Cisplatin-resistant versus parental human 5637 bladder cancer cells: proteome changes

5637 is a human bladder carcinoma cell line. A derivative made resistant to cisplatin, a platinum drug that kills cells by crosslinking DNA, was compared with the drug-sensitive parental line, both grown without drug before harvest.

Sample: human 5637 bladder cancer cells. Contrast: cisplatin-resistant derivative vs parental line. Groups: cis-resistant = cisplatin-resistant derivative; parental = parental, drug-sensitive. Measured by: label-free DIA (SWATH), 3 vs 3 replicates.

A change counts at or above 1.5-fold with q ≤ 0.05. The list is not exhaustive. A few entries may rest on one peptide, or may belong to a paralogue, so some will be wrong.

Of 2154 proteins compared, 1 was higher and none lower in “cis-resistant” than in “parental”.

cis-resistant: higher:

| Gene | Description | Fold | Replicates agreeing |
| --- | --- | --- | --- |
| SERPINB2 | Plasminogen activator inhibitor 2 | 64x | 3/3 |

Plasminogen activator inhibitor 2 (SERPINB2) rises about 64-fold. This stress-induced serpin is also raised in other drug-resistant derivatives of the same line, so it may reflect prolonged drug selection in general rather than cisplatin specifically.